# Mus musculus Purine nucleoside phosphorylase (Pnp2)

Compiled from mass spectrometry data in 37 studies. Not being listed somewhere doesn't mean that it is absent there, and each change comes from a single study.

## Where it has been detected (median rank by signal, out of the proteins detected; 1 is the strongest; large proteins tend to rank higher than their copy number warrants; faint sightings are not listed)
  reticulocytes; no. 180 of 2000 (1 study)
  thymus; no. 540 of 8000 (1 study)
  intestine; no. 1100 of 6000 (4 studies, 450 to 5100)
  blood plasma; no. 520 of 1000 (2 studies, 370 to 660)
  small intestine epithelium; no. 1100 of 4900 (1 study)
  pre-B cells; no. 1000 of 3100 (1 study)
  ileum; no. 1700 of 6100 (1 study)
  lung neutrophils; no. 1600 of 4200 (1 study)
  synovial fluid cells; no. 1900 of 3100 (1 study)
  intestinal epithelial cells; no. 2900 of 7300 (1 study)
  brown adipose tissue; no. 2000 of 3200 (2 studies, 760 to 3200)
  spleen; no. 3300 of 7900 (2 studies, 2600 to 4000)
  bone marrow; no. 2800 of 5700 (2 studies, 1100 to 4600)
  liver endothelial cells; no. 2500 of 4100 (1 study)
  proximal colon; no. 3000 of 5900 (1 study)
  liver sinusoidal endothelial cells; no. 3200 of 6500 (1 study)
  distal colon; no. 3400 of 6000 (1 study)
  colon; no. 3900 of 7500 (1 study)
  liver; no. 3600 of 6300 (4 studies, 440 to 5700)
  adipose tissue; no. 4000 of 6500 (1 study)
  fibroblasts; no. 4400 of 7900 (1 study)
  hippocampus; no. 4300 of 6800 (1 study)
  lung fibroblasts; no. 4400 of 7100 (1 study)
  MIN6 cells; no. 5100 of 8300 (1 study)
  CD8+ T cells; no. 5400 of 7900 (1 study)

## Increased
  blood plasma of C57BL/6 (Black) mice; 5 days after Trypanosoma brucei brucei infection vs before infection, in control Black mice: 3.5× (n=4)
  blood plasma of haptoglobin-knockout mice; 5 days after Trypanosoma brucei brucei infection vs before infection, in haptoglobin-knockout mice: 4.7× (n=4)
  bone marrow-derived macrophages from mice; LPS (24 h) vs untreated, wild type: quantified only in WT LPS 24h (n=3)
  bone marrow-derived macrophages from mice; LPS (48 h) vs untreated, wild type: quantified only in WT LPS 48h (n=3)
  bone marrow-derived macrophages differentiated in vitro with M-CSF from C57BL/6J mice; LPS (10 ng/ml, 24 h) vs untreated: 2.4× (n=4)

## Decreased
  mouse embryonic fibroblasts and early iPSC colonies during reprogramming with Yamanaka factors; CYLD-deficient vs wild-type, day 4 of reprogramming: quantified only in WT day 4 (n=3)
  intestinal epithelial cells isolated from the colon of mice; wild-type Citrobacter rodentium infection vs uninfected: 1.5× (n=2)
  Lin-negative leukemia stem cells sorted from spleens of leukemic mice; Slc6a6 (TauT) knockout vs wild type: 1.9× (n=5)
  lung tissue of mice; bleomycin-induced fibrosis at day 28 vs healthy day 0: 1.5× (n=4)
  spleen of C57BL/6J mice; 4 weeks vs 1 week of age: 1.7× (n=10)
  spleen of C57BL/6J mice; 8 weeks vs 4 weeks of age: 1.8× (n=10)